**DNAJB8 DnaJ homolog subfamily B member 8, Homo sapiens**

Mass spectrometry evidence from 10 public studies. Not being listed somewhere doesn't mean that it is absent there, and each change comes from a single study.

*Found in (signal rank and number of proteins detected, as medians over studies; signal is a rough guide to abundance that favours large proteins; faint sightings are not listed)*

sperm | rank 340 of 3300 (8 studies, middle half 210 to 470)
semen | rank 540 of 1800 (1 study)
testis | rank 2800 of 5700 (1 study)
frontal cortex | rank 2400 of 3700 (1 study)